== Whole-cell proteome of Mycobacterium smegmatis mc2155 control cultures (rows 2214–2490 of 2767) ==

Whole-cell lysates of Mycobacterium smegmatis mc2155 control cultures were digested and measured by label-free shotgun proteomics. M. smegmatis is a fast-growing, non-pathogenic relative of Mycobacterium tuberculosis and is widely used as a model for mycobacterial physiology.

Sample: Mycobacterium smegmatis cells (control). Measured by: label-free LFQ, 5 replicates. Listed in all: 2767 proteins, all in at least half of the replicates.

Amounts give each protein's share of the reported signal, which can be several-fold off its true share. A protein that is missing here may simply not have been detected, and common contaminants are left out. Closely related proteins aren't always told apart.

rank	gene	protein	matched_species	share (ppm)	seen_in
2214	ctpE	Calcium-transporting ATPase CtpE	Mycolicibacterium smegmatis	13	5/5
2215	MSMEG_2770	Probable conserved integral membrane alanine and leucine rich protein	Mycolicibacterium smegmatis	13	5/5
2216	MSMEG_4538	Cysteine desulfurase	Mycolicibacterium smegmatis	13	5/5
2217	MSMEG_0973	Conserved membrane protein	Mycolicibacterium smegmatis	13	5/5
2218	MSMEG_5766	DUF732 domain-containing protein	Mycolicibacterium smegmatis	13	4/5
2219	MSMEG_2512	Lactate 2-monooxygenase	Mycolicibacterium smegmatis	13	5/5
2220	MSMEG_1216	ABC-type transport system periplasmic substrate-binding protein	Mycolicibacterium smegmatis	13	5/5
2221	MSMEG_6227	Transcriptional regulator, PadR family protein	Mycolicibacterium smegmatis	13	5/5
2222	MSMEG_0563	Uncharacterized protein	Mycolicibacterium smegmatis	13	5/5
2223	MSMEG_1066	Uncharacterized protein	Mycolicibacterium smegmatis	13	5/5
2224	MSMEG_3687	Medium chain acyl-CoA synthetase	Mycolicibacterium smegmatis	13	4/5
2225	MSMEG_0140	Probable conserved mce associated membrane protein	Mycolicibacterium smegmatis	13	5/5
2226	MSMEG_0078	ESX-1 secretion-associated protein EspA/EspE-like domain-containing protein	Mycolicibacterium smegmatis	13	5/5
2227	MSMEG_4697	Uncharacterized protein	Mycolicibacterium smegmatis	13	5/5
2228	MSMEG_2708	Uncharacterized protein	Mycolicibacterium smegmatis	13	5/5
2229	fadD19	Medium/long-chain-fatty-acid--CoA/3-oxocholest-4-en-26-oate--CoA ligase	Mycolicibacterium smegmatis	13	5/5
2230	MSMEG_6753	Oxidoreductase, short chain dehydrogenase/reductase family protein	Mycolicibacterium smegmatis	13	5/5
2231	saeC	Putative ESX-1 scaffolding and assembly protein SaeC	Mycolicibacterium smegmatis	13	5/5
2232	MSMEG_4595	Probable serine/threonine-protein kinase PknH, putative	Mycolicibacterium smegmatis	13	5/5
2233	xerC	Tyrosine recombinase XerC	Mycolicibacterium smegmatis	13	5/5
2234	MSMEG_1154	Formyl-coenzyme A transferase	Mycolicibacterium smegmatis	13	5/5
2235	MSMEG_2415	Hemerythrin HHE cation binding region	Mycolicibacterium smegmatis	13	3/5
2236	MSMEG_4366	Serine/threonine-protein kinase PknD	Mycolicibacterium smegmatis	13	5/5
2237	MSMEG_6011	Short chain dehydrogenase	Mycolicibacterium smegmatis	13	4/5
2238	ruvA	Holliday junction branch migration complex subunit RuvA	Mycolicibacterium smegmatis	13	5/5
2239	MSMEG_1637	Histidine kinase	Mycolicibacterium smegmatis	13	5/5
2240	MSMEG_2459	Transporter ATPase	Mycolicibacterium smegmatis	12	5/5
2241	MSMEG_3856	Transcriptional regulator, CadC	Mycolicibacterium smegmatis	12	4/5
2242	rbsK	Ribokinase	Mycolicibacterium smegmatis	12	3/5
2243	ehuA	Ectoine/hydroxyectoine ABC transporter, ATP-binding protein	Mycolicibacterium smegmatis	12	5/5
2244	MSMEG_0536	Intracellular protease, PfpI family protein	Mycolicibacterium smegmatis	12	5/5
2245	MSMEG_0878	Transcriptional regulator	Mycolicibacterium smegmatis	12	5/5
2246	MSMEG_2666	Multimeric flavodoxin WrbA	Mycolicibacterium smegmatis	12	5/5
2247	MSMEG_5340	TetR-family protein transcriptional regulator	Mycolicibacterium smegmatis	12	4/5
2248	MSMEG_4311	SURF1-like protein	Mycolicibacterium smegmatis	12	4/5
2249	MSMEG_5897	Virulence factor mce family protein	Mycolicibacterium smegmatis	12	5/5
2250	MSMEG_3297	Transcriptional regulator, CadC	Mycolicibacterium smegmatis	12	5/5
2251	cobL	Precorrin-6Y C5,15-methyltransferase (Decarboxylating)	Mycolicibacterium smegmatis	12	5/5
2252	MSMEG_4495	CBS domain protein	Mycolicibacterium smegmatis	12	5/5
2253	MSMEG_3759	Putative 3-methyladenine DNA glycosylase	Mycolicibacterium smegmatis	12	5/5
2254	MSMEG_1189	DUF7937 domain-containing protein	Mycolicibacterium smegmatis	12	5/5
2255	MSMEG_5673	Transcriptional regulator	Mycolicibacterium smegmatis	12	5/5
2256	recX	Regulatory protein RecX	Mycolicibacterium smegmatis	12	5/5
2257	MSMEG_6509	ABC-type drug export system, ATP-binding protein	Mycolicibacterium smegmatis	12	5/5
2258	MSMEG_0767	Lumazine-binding protein	Mycolicibacterium smegmatis	12	5/5
2259	MSMEG_0429	Putative ferric uptake regulator	Mycolicibacterium smegmatis	12	5/5
2260	MSMEG_6290	Putative DNA-binding protein	Mycolicibacterium smegmatis	12	4/5
2261	MSMEG_6780	Phenazine biosynthesis protein PhzF	Mycolicibacterium smegmatis	12	5/5
2262	MSMEG_6473	Tetracenomycin polyketide synthesis O-methyltransferase TcmP	Mycolicibacterium smegmatis	12	5/5
2263	MSMEG_4651	AP endonuclease, family protein 2	Mycolicibacterium smegmatis	12	5/5
2264	MSMEG_0509	Transcriptional regulatory protein	Mycolicibacterium smegmatis	12	3/5
2265	galK	Galactokinase	Mycolicibacterium smegmatis	12	4/5
2266	MSMEG_1982	Acyl-CoA synthase	Mycolicibacterium smegmatis	12	4/5
2267	MSMEG_3542	Uncharacterized protein	Mycolicibacterium smegmatis	12	5/5
2268	MSMEG_1430	Transcriptional regulator, TetR family protein	Mycolicibacterium smegmatis	12	5/5
2269	MSMEG_6321	Glycerol dehydratase large subunit	Mycolicibacterium smegmatis	11	5/5
2270	MSMEG_0655	Glucose 1-dehydrogenase, putative	Mycolicibacterium smegmatis	11	5/5
2271	MSMEG_6423	Glycerophosphoryl diester phosphodiesterase family protein	Mycolicibacterium smegmatis	11	5/5
2272	MSMEG_3567	Enoyl-CoA hydratase	Mycolicibacterium smegmatis	11	5/5
2273	MSMEG_6029	Serine aminopeptidase S33 domain-containing protein	Mycolicibacterium smegmatis	11	5/5
2274	bluB	Cob(II)yrinic acid a,c-diamide reductase	Mycolicibacterium smegmatis	11	5/5
2275	MSMEG_6617	Nudix hydrolase	Mycolicibacterium smegmatis	11	5/5
2276	MSMEG_5549	DUF4873 domain-containing protein	Mycolicibacterium smegmatis	11	3/5
2277	eat	Ethanolamine permease	Mycolicibacterium smegmatis	11	5/5
2278	mmpL	MmpL	Mycolicibacterium smegmatis	11	5/5
2279	MSMEG_0605	Alpha/beta hydrolase	Mycolicibacterium smegmatis	11	5/5
2280	MSMEG_0839	ATP-dependent protease La (LON) domain subfamily protein	Mycolicibacterium smegmatis	11	5/5
2281	MSMEG_6131	Magnesium or manganese-dependent protein phosphatase	Mycolicibacterium smegmatis	11	5/5
2282	MSMEG_2752	RNA polymerase sigma factor	Mycobacterium smegmatis	11	5/5
2283	MSMEG_0222	Uncharacterized protein	Mycolicibacterium smegmatis	11	4/5
2284	MSMEG_3649	DUF881 domain-containing protein	Mycolicibacterium smegmatis	11	5/5
2285	MSMEG_3358	YaeQ protein	Mycolicibacterium smegmatis	11	4/5
2286	MSMEG_4577	DegV family protein	Mycolicibacterium smegmatis	11	5/5
2287	MSMEG_5100	Pyruvate ferredoxin/flavodoxin oxidoreductase family protein	Mycolicibacterium smegmatis	11	5/5
2288	MSMEG_3571	Thioesterase family protein	Mycolicibacterium smegmatis	11	5/5
2289	MSMEG_6590	SnoaL-like domain-containing protein	Mycolicibacterium smegmatis	11	5/5
2290	MSMEG_2582	Uncharacterized protein	Mycolicibacterium smegmatis	11	5/5
2291	MSMEG_0763	Antibiotic transporter	Mycolicibacterium smegmatis	11	5/5
2292	eccC3	ESX-3 secretion system protein EccC3	Mycolicibacterium smegmatis	11	5/5
2293	MSMEG_5505	DUF1707 domain-containing protein	Mycolicibacterium smegmatis	11	5/5
2294	MSMEG_3094	Oxidoreductase, zinc-binding dehydrogenase family protein	Mycolicibacterium smegmatis	11	5/5
2295	MSMEG_4392	Organophopsphate acid anhydrase	Mycolicibacterium smegmatis	11	5/5
2296	MSMEG_1707	Phosphatase YfbT	Mycolicibacterium smegmatis	11	5/5
2297	MSMEG_0217	Alcohol dehydrogenase B	Mycolicibacterium smegmatis	11	4/5
2298	MSMEG_2535	Dehydrogenase/reductase SDR family protein member 10	Mycolicibacterium smegmatis	11	5/5
2299	MSMEG_1980	Monooxygenase	Mycolicibacterium smegmatis	11	5/5
2300	MSMEG_1929	Uncharacterized protein	Mycolicibacterium smegmatis	11	5/5
2301	MSMEG_3644	Transcriptional regulator, MerR family protein	Mycolicibacterium smegmatis	11	5/5
2302	MSMEG_5475	Acetate operon repressor	Mycolicibacterium smegmatis	11	5/5
2303	MSMEG_4658	Sugar ABC transporter substrate-binding protein	Mycolicibacterium smegmatis	11	5/5
2304	MSMEG_0941	AP endonuclease, family protein 2	Mycolicibacterium smegmatis	11	5/5
2305	MSMEG_3812	Acyl-CoA thioesterase	Mycolicibacterium smegmatis	11	5/5
2306	MSMEG_3112	Estradiol 17-beta-dehydrogenase 8	Mycolicibacterium smegmatis	11	4/5
2307	nadB	L-aspartate oxidase	Mycolicibacterium smegmatis	11	5/5
2308	MSMEG_4900	Pks14 protein	Mycolicibacterium smegmatis	11	5/5
2309	rbsR	Ribose operon repressor	Mycolicibacterium smegmatis	11	5/5
2310	MSMEG_4656	Sugar ABC transporter ATP-binding protein	Mycolicibacterium smegmatis	11	5/5
2311	MSMEG_1581	SnoaL-like domain-containing protein	Mycolicibacterium smegmatis	11	4/5
2312	MSMEG_2064	Two-component system response regulator	Mycolicibacterium smegmatis	11	5/5
2313	MSMEG_6046	Cation ABC transporter, ATP-binding protein, putative	Mycolicibacterium smegmatis	11	5/5
2314	MSMEG_0438	Periplasmic binding protein	Mycolicibacterium smegmatis	11	5/5
2315	vgb	Virginiamycin B lyase	Mycolicibacterium smegmatis	11	3/5
2316	MSMEG_3508	Hydrolase, alpha/beta hydrolase fold family protein	Mycolicibacterium smegmatis	11	5/5
2317	MSMEG_5043	LprE protein	Mycolicibacterium smegmatis	11	5/5
2318	hmgA	Homogentisate 1,2-dioxygenase	Mycolicibacterium smegmatis	11	5/5
2319	MSMEG_1760	Short-chain dehydrogenase/reductase SDR	Mycolicibacterium smegmatis	10	5/5
2320	MSMEG_4510	Peptide synthetase mbtf	Mycolicibacterium smegmatis	10	4/5
2321	MSMEG_3121	DNA-binding protein	Mycolicibacterium smegmatis	10	5/5
2322	senX3	Sensor-like histidine kinase SenX3	Mycolicibacterium smegmatis	10	4/5
2323	MSMEG_0077	ESX-1 secretion-associated protein	Mycolicibacterium smegmatis	10	5/5
2324	MSMEG_2699	Erythromycin biosynthesis protein CIII-like C-terminal domain-containing protein	Mycolicibacterium smegmatis	10	5/5
2325	MSMEG_0296	Transcriptional regulator, MarR family protein	Mycolicibacterium smegmatis	10	5/5
2326	MSMEG_2009	Regulatory protein GntR, HTH:GntR	Mycolicibacterium smegmatis	10	4/5
2327	MSMEG_3063	LemA protein	Mycolicibacterium smegmatis	10	5/5
2328	MSMEG_0838	AsnC-family protein transcriptional regulator	Mycolicibacterium smegmatis	10	5/5
2329	MSMEG_3527	Putative HTH-type transcriptional regulator	Mycolicibacterium smegmatis	10	5/5
2330	MSMEG_3384	Isoflavone reductase	Mycolicibacterium smegmatis	10	5/5
2331	MSMEG_1246	DNA phosphorothioation-associated methyltransferase	Mycolicibacterium smegmatis	10	5/5
2332	scpA	Segregation and condensation protein A	Mycolicibacterium smegmatis	10	5/5
2333	MSMEG_1261	Uncharacterized protein	Mycolicibacterium smegmatis	10	5/5
2334	MSMEG_6583	Antigen 85-C	Mycolicibacterium smegmatis	10	5/5
2335	MSMEG_0895	Bacterial regulatory protein, GntR family protein	Mycolicibacterium smegmatis	10	4/5
2336	MSMEG_1869	Uncharacterized protein	Mycolicibacterium smegmatis	9.9	5/5
2337	MSMEG_4589	Rhodanese domain protein/cystathionine beta-lyase	Mycolicibacterium smegmatis	9.9	5/5
2338	MSMEG_4324	Regulator of polyketide synthase expression	Mycolicibacterium smegmatis	9.9	5/5
2339	MSMEG_6293	Transcriptional regulatory protein	Mycolicibacterium smegmatis	9.9	5/5
2340	MSMEG_0764	Na+/H+ antiporter	Mycolicibacterium smegmatis	9.9	5/5
2341	MSMEG_5597	Transcriptional regulator, TetR family protein	Mycolicibacterium smegmatis	9.9	4/5
2342	MSMEG_3688	Uncharacterized protein	Mycolicibacterium smegmatis	9.9	4/5
2343	MSMEG_4304	Regulatory protein	Mycolicibacterium smegmatis	9.9	4/5
2344	MSMEG_0207	MarR-family protein transcriptional regulator	Mycolicibacterium smegmatis	9.9	5/5
2345	MSMEG_6645	2-methylcitrate dehydratase 2	Mycolicibacterium smegmatis	9.8	5/5
2346	MSMEG_3798	Uncharacterized protein	Mycolicibacterium smegmatis	9.8	5/5
2347	MSMEG_4093	Oxidoreductase, aldo/keto reductase family protein	Mycolicibacterium smegmatis	9.8	5/5
2348	MSMEG_2644	Putative hydrolase	Mycolicibacterium smegmatis	9.8	5/5
2349	MSMEG_0262	Formyl-CoA transferase	Mycolicibacterium smegmatis	9.7	4/5
2350	MSMEG_3944	Two component transcriptional regulatory protein devr	Mycolicibacterium smegmatis	9.7	5/5
2351	MSMEG_6726	ABC transporter, permease protein	Mycolicibacterium smegmatis	9.7	5/5
2352	MSMEG_1016	Secreted protein	Mycolicibacterium smegmatis	9.6	5/5
2353	MSMEG_0027	Membrane associated protein	Mycolicibacterium smegmatis	9.6	4/5
2354	MSMEG_3787	D-aminoacylase	Mycolicibacterium smegmatis	9.6	5/5
2355	mfpA	Pentapeptide repeat protein MfpA	Mycolicibacterium smegmatis	9.6	5/5
2356	MSMEG_1193	TROVE domain protein	Mycolicibacterium smegmatis	9.6	4/5
2357	MSMEG_1157	Short chain dehydrogenase	Mycolicibacterium smegmatis	9.6	5/5
2358	MSMEG_1531	Zinc finger CGNR domain-containing protein	Mycolicibacterium smegmatis	9.5	5/5
2359	MSMEG_5220	Esterase/lipase/thioesterase	Mycolicibacterium smegmatis	9.5	4/5
2360	MSMEG_5281	LpqV protein	Mycolicibacterium smegmatis	9.5	3/5
2361	MSMEG_4249	Uncharacterized protein	Mycolicibacterium smegmatis	9.5	3/5
2362	MSMEG_1827	Hydrolase, nudix family protein, putative	Mycolicibacterium smegmatis	9.5	5/5
2363	MSMEG_5900	Virulence factor Mce family protein	Mycolicibacterium smegmatis	9.5	5/5
2364	MSMEG_6139	Putative HTH-type transcriptional regulator	Mycolicibacterium smegmatis	9.4	5/5
2365	rnpA	Ribonuclease P protein component	Mycolicibacterium smegmatis	9.4	5/5
2366	MSMEG_3017	Uncharacterized protein	Mycolicibacterium smegmatis	9.4	5/5
2367	MSMEG_3141	Conserved domain protein	Mycolicibacterium smegmatis	9.4	5/5
2368	MSMEG_2517	Hydrolase, alpha/beta fold family protein, putative	Mycolicibacterium smegmatis	9.3	5/5
2369	MSMEG_5259	Spermatogenesis-associated protein 20-like TRX domain-containing protein	Mycolicibacterium smegmatis	9.3	5/5
2370	MSMEG_5865	Nuclear transport factor 2 family protein	Mycolicibacterium smegmatis	9.3	5/5
2371	MSMEG_0503	DeoR-family protein transcriptional regulator	Mycolicibacterium smegmatis	9.2	5/5
2372	MSMEG_4649	Phytanoyl-CoA dioxygenase	Mycolicibacterium smegmatis	9.2	5/5
2373	ligC	DNA ligase C1	Mycolicibacterium smegmatis	9.2	5/5
2374	MSMEG_4243	Serine/threonine-protein kinase PK-1	Mycolicibacterium smegmatis	9.2	5/5
2375	MSMEG_0240	Uncharacterized protein	Mycolicibacterium smegmatis	9.2	5/5
2376	MSMEG_5257	Channel protein, hemolysin III family protein	Mycolicibacterium smegmatis	9.1	4/5
2377	MSMEG_5679	Putative DNA-binding protein	Mycolicibacterium smegmatis	9.1	5/5
2378	MSMEG_1833	DUF3499 domain-containing protein	Mycolicibacterium smegmatis	9.1	5/5
2379	MSMEG_0465	Transcriptional regulator, TetR family protein	Mycolicibacterium smegmatis	9.1	5/5
2380	MSMEG_2733	Uncharacterized protein	Mycolicibacterium smegmatis	9.1	4/5
2381	MSMEG_6457	Oxidoreductase molybdopterin binding domain, putative	Mycolicibacterium smegmatis	9	5/5
2382	pimB	GDP-mannose-dependent alpha-(1-6)-phosphatidylinositol monomannoside mannosyltransferase	Mycolicibacterium smegmatis	9	5/5
2383	MSMEG_2377	p49 protein	Mycolicibacterium smegmatis	9	4/5
2384	MSMEG_2196	Sensory box/response regulator	Mycolicibacterium smegmatis	9	4/5
2385	MSMEG_2132	Acyl carrier protein Acp	Mycolicibacterium smegmatis	9	3/5
2386	aftD	Alpha-(1->3)-arabinofuranosyltransferase	Mycolicibacterium smegmatis	9	5/5
2387	MSMEG_4488	Hydrolase, nudix family protein	Mycolicibacterium smegmatis	9	5/5
2388	MSMEG_6880	Hydrophobic amino acid ABC transporter, putative	Mycolicibacterium smegmatis	9	5/5
2389	MSMEG_2492	D-lactate dehydrogenase	Mycolicibacterium smegmatis	8.9	5/5
2390	speB	Agmatinase	Mycolicibacterium smegmatis	8.9	5/5
2391	MSMEG_4186	PAC2 family protein	Mycolicibacterium smegmatis	8.9	5/5
2392	MSMEG_2661	DUF306 domain-containing protein	Mycolicibacterium smegmatis	8.9	5/5
2393	MSMEG_5155	Nitroreductase	Mycolicibacterium smegmatis	8.9	5/5
2394	MSMEG_4516	2,3-dihydroxybenzoate-AMP ligase	Mycolicibacterium smegmatis	8.9	5/5
2395	MSMEG_0242	Haemophore haem-binding domain-containing protein	Mycolicibacterium smegmatis	8.9	5/5
2396	MSMEG_2252	Flavin-type hydroxylase	Mycolicibacterium smegmatis	8.8	5/5
2397	MSMEG_4714	MoaC domain protein	Mycolicibacterium smegmatis	8.8	4/5
2398	MSMEG_4569	DUF403 domain-containing protein	Mycolicibacterium smegmatis	8.8	5/5
2399	MSMEG_5101	ESX-1 secretion-associated protein	Mycolicibacterium smegmatis	8.7	5/5
2400	MSMEG_3939	Universal stress protein family protein	Mycolicibacterium smegmatis	8.7	5/5
2401	MSMEG_4322	Uncharacterized protein	Mycolicibacterium smegmatis	8.7	5/5
2402	MSMEG_2895	Short chain oxidoreductase	Mycolicibacterium smegmatis	8.7	5/5
2403	MSMEG_6320	Diol dehydrase gamma subunit	Mycolicibacterium smegmatis	8.7	5/5
2404	MSMEG_1886	Fatty acid desaturase	Mycolicibacterium smegmatis	8.6	5/5
2405	MSMEG_3936	Universal stress protein family protein	Mycolicibacterium smegmatis	8.5	5/5
2406	MSMEG_1376	Putative xylulose kinase	Mycolicibacterium smegmatis	8.5	5/5
2407	MSMEG_0304	Acyl-CoA synthase	Mycolicibacterium smegmatis	8.5	5/5
2408	MSMEG_1102	Twin-arginine translocation pathway signal	Mycolicibacterium smegmatis	8.5	5/5
2409	MSMEG_1598	ATP-dependent transcriptional regulator	Mycolicibacterium smegmatis	8.5	5/5
2410	MSMEG_1944	Membrane protein	Mycolicibacterium smegmatis	8.5	4/5
2411	MSMEG_3285	3-isopropylmalate dehydrogenase	Mycolicibacterium smegmatis	8.5	5/5
2412	MSMEG_0364	ESX-1 secretion-associated protein	Mycolicibacterium smegmatis	8.5	5/5
2413	MSMEG_4336	DUF3145 domain-containing protein	Mycolicibacterium smegmatis	8.5	5/5
2414	lhr	Lhr helicase/ probable uracil glycosylase	Mycolicibacterium smegmatis	8.4	5/5
2415	recD	RecBCD enzyme subunit RecD	Mycolicibacterium smegmatis	8.4	5/5
2416	MSMEG_0842	Uncharacterized protein	Mycolicibacterium smegmatis	8.4	5/5
2417	MSMEG_1481	Putative S-adenosyl-L-methionine-dependent methyltransferase MSMEG_1481/MSMEI_1445	Mycolicibacterium smegmatis	8.4	5/5
2418	ipdE2	Acyl-CoA dehydrogenase IpdE2	Mycolicibacterium smegmatis	8.3	5/5
2419	MSMEG_6892	Replicative DNA helicase	Mycolicibacterium smegmatis	8.3	3/5
2420	MSMEG_6319	Penicillin-binding protein, transpeptidase	Mycolicibacterium smegmatis	8.3	5/5
2421	MSMEG_6040	Secreted protein	Mycolicibacterium smegmatis	8.3	4/5
2422	MSMEG_6130	Two-component sensor protein	Mycolicibacterium smegmatis	8.3	5/5
2423	MSMEG_4370	Regulatory protein	Mycolicibacterium smegmatis	8.3	5/5
2424	MSMEG_5931	Short chain dehydrogenase	Mycolicibacterium smegmatis	8.2	5/5
2425	nadD	Probable nicotinate-nucleotide adenylyltransferase	Mycolicibacterium smegmatis	8.2	5/5
2426	MSMEG_0334	Acetyl-/propionyl-coenzyme A carboxylase alpha chain	Mycolicibacterium smegmatis	8.2	5/5
2427	MSMEG_6160	ATP-dependent rna helicase, dead/deah box family protein	Mycolicibacterium smegmatis	8.2	5/5
2428	MSMEG_5519	Monooxygenase	Mycolicibacterium smegmatis	8.2	5/5
2429	MSMEG_6779	Mycothiol-dependent maleylpyruvate isomerase metal-binding domain-containing protein	Mycolicibacterium smegmatis	8.1	5/5
2430	MSMEG_0607	S-adenosyl-L-methionine-dependent methyltransferase	Mycolicibacterium smegmatis	8.1	5/5
2431	MSMEG_6015	Putative acyl-CoA dehydrogenase	Mycolicibacterium smegmatis	8	4/5
2432	MSMEG_5272	Conserved exported protein	Mycolicibacterium smegmatis	8	4/5
2433	MSMEG_4641	Salicylate hydroxylase	Mycolicibacterium smegmatis	8	5/5
2434	MSMEG_5306	Transcriptional regulatory protein	Mycolicibacterium smegmatis	8	5/5
2435	bioA	Adenosylmethionine-8-amino-7-oxononanoate aminotransferase	Mycolicibacterium smegmatis	7.9	5/5
2436	MSMEG_1098	Acyl-CoA synthase	Mycolicibacterium smegmatis	7.9	5/5
2437	MSMEG_3254	RDD family protein, putative	Mycolicibacterium smegmatis	7.9	3/5
2438	MSMEG_5300	Short-chain type dehydrogenase/reductase	Mycolicibacterium smegmatis	7.9	4/5
2439	MSMEG_6480	Putative transcriptional regulatory protein	Mycolicibacterium smegmatis	7.9	5/5
2440	MSMEG_1639	Uncharacterized protein	Mycolicibacterium smegmatis	7.8	4/5
2441	MSMEG_4525	Oxygen-independent coproporphyrinogen-III oxidase-like protein	Mycolicibacterium smegmatis	7.8	5/5
2442	MSMEG_3098	ATPase	Mycolicibacterium smegmatis	7.8	5/5
2443	MSMEG_1818	Bacterial membrane flanked domain protein	Mycolicibacterium smegmatis	7.8	5/5
2444	MSMEG_6432	DUF955 domain-containing protein	Mycolicibacterium smegmatis	7.8	4/5
2445	MSMEG_6369	O-antigen export system, permease protein	Mycolicibacterium smegmatis	7.8	5/5
2446	MSMEG_5208	Mce protein	Mycolicibacterium smegmatis	7.7	5/5
2447	MSMEG_1708	Ribose operon repressor, putative	Mycolicibacterium smegmatis	7.7	5/5
2448	MSMEG_5066	Integral membrane protein	Mycolicibacterium smegmatis	7.7	5/5
2449	MSMEG_6791	3-hydroxybutyryl-CoA dehydrogenase	Mycolicibacterium smegmatis	7.7	5/5
2450	MSMEG_3633	Ferric cations import ATP-binding protein FbpC	Mycolicibacterium smegmatis	7.7	5/5
2451	MSMEG_6340	Short-chain dehydrogenase/reductase SDR	Mycolicibacterium smegmatis	7.7	3/5
2452	MSMEG_2761	Putative secreted alanine rich protein	Mycolicibacterium smegmatis	7.6	5/5
2453	MSMEG_3931	[NiFe] hydrogenase, beta subunit, putative	Mycolicibacterium smegmatis	7.6	5/5
2454	MSMEG_4348	Acetolactate synthase large subunit	Mycolicibacterium smegmatis	7.6	3/5
2455	bioD	ATP-dependent dethiobiotin synthetase BioD	Mycolicibacterium smegmatis	7.6	5/5
2456	MSMEG_0414	Oxidoreductase, 2OG-Fe(II) oxygenase family protein	Mycolicibacterium smegmatis	7.6	5/5
2457	MSMEG_1842	Transcriptional regulator, TetR family protein	Mycolicibacterium smegmatis	7.5	5/5
2458	rnz	Ribonuclease Z	Mycolicibacterium smegmatis	7.5	5/5
2459	MSMEG_0214	L-sorbosone dehydrogenase	Mycolicibacterium smegmatis	7.5	5/5
2460	MSMEG_4394	LysR family protein transcriptional regulatory protein	Mycolicibacterium smegmatis	7.5	5/5
2461	MSMEG_0942	DAGKc domain-containing protein	Mycolicibacterium smegmatis	7.4	3/5
2462	MSMEG_2133	DUF190 domain-containing protein	Mycolicibacterium smegmatis	7.4	5/5
2463	MSMEG_6902	Putative membrane protein	Mycolicibacterium smegmatis	7.4	5/5
2464	MSMEG_3356	Deazaflavin-dependent nitroreductase family protein	Mycolicibacterium smegmatis	7.4	3/5
2465	MSMEG_1291	Putative oxidoreductase	Mycolicibacterium smegmatis	7.4	5/5
2466	MSMEG_6138	Metallopeptidase	Mycolicibacterium smegmatis	7.4	5/5
2467	MSMEG_2068	DUF6285 domain-containing protein	Mycolicibacterium smegmatis	7.3	5/5
2468	MSMEG_6748	ATPase component of ABC transporters with duplicated ATPase domains	Mycolicibacterium smegmatis	7.3	5/5
2469	eccE3	ESX-3 secretion system protein EccE3	Mycolicibacterium smegmatis	7.3	5/5
2470	MSMEG_0064	Ppe family protein	Mycolicibacterium smegmatis	7.3	5/5
2471	MSMEG_0787	Bacterial extracellular solute-binding protein, family protein 3	Mycolicibacterium smegmatis	7.3	5/5
2472	MSMEG_2396	Uncharacterized protein	Mycolicibacterium smegmatis	7.2	4/5
2473	MSMEG_6095	D-amino acid deaminase	Mycolicibacterium smegmatis	7.2	5/5
2474	rshA	Anti-sigma factor RshA	Mycolicibacterium smegmatis	7.2	4/5
2475	MSMEG_1296	Uricase	Mycolicibacterium smegmatis	7.2	5/5
2476	MSMEG_3799	Uncharacterized protein	Mycolicibacterium smegmatis	7.2	4/5
2477	MSMEG_1155	Carnitinyl-CoA dehydratase	Mycolicibacterium smegmatis	7.2	5/5
2478	cydB	Cytochrome D ubiquinol oxidase, subunit II	Mycolicibacterium smegmatis	7.2	5/5
2479	MSMEG_1120	Nitrilase/cyanide hydratase and apolipoprotein N-acyltransferase	Mycolicibacterium smegmatis	7.2	5/5
2480	xylA	Xylose isomerase	Mycolicibacterium smegmatis	7.1	5/5
2481	MSMEG_2767	Uncharacterized protein	Mycolicibacterium smegmatis	7.1	5/5
2482	MSMEG_2035	Amine oxidase [flavin-containing] B	Mycolicibacterium smegmatis	7.1	5/5
2483	MSMEG_6731	Transcriptional regulatory protein	Mycolicibacterium smegmatis	7	4/5
2484	MSMEG_3488	Transcriptional regulator, AraC family protein	Mycolicibacterium smegmatis	6.9	4/5
2485	MSMEG_0321	Transcriptional regulator	Mycolicibacterium smegmatis	6.9	4/5
2486	MSMEG_6220	Lipoprotein	Mycolicibacterium smegmatis	6.9	5/5
2487	MSMEG_3558	Carboxymethylenebutenolidase	Mycolicibacterium smegmatis	6.9	4/5
2488	MSMEG_2957	Mycothiol-dependent maleylpyruvate isomerase metal-binding domain-containing protein	Mycolicibacterium smegmatis	6.9	4/5
2489	MSMEG_2920	Aldo/keto reductase	Mycolicibacterium smegmatis	6.9	5/5
2490	MSMEG_3300	Oxidoreductase, Gfo/Idh/MocA family protein	Mycolicibacterium smegmatis	6.9	4/5